## tesA (Thioesterase 1/protease 1/lysophospholipase L1), Escherichia coli [P0ADA1]

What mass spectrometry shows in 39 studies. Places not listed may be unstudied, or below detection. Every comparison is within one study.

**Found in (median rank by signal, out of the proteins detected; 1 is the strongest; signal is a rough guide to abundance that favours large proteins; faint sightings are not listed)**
biofilm  no. 1200 of 2400 (1 study)
cultured cells  no. 1100 of 2000 (34 studies, middle half 840 to 1300)
cultured cells (Escherichia coli with Escherichia phage hildybeyeler)  no. 1200 of 2400 (1 study)
cultured cells (Escherichia coli with Escherichia virus T7)  no. 1500 of 2700 (1 study)

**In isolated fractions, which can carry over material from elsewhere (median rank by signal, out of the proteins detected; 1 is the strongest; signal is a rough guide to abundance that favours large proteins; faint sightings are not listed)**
cultured cells, soluble fraction  no. 490 of 2100 (1 study)

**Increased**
Escherichia coli K-12 DH5α cells grown in M9LB medium | early stationary phase vs exponential phase | 1.4x (n=3)
Escherichia coli K-12 MG1655 cells grown in Gutnick minimal medium and nitrogen-starved for 24 h | sdsR deletion vs wild type | 1.6x (n=3)
engineered formatotrophic Escherichia coli K4 strains | evolved K4Me1 vs K4e parental strain | 3.2x (n=3)
Escherichia coli K-12 MG1655 cells in late stationary phase LB culture | tsp deletion vs wild type | 1.5x (n=3)

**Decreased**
Escherichia coli K-12 cells growing in LB | 90 min outgrowth vs stationary phase (0 min) | 1.7x (n=2)
Escherichia coli BW25113 cells grown in M9 minimal medium | glucose plus casamino acids vs glucose only, argR deletion | 1.5x (n=3)
Escherichia coli cells grown in M9 minimal medium | glucose plus casamino acids vs glucose only, strain LY177 | 1.8x (n=3)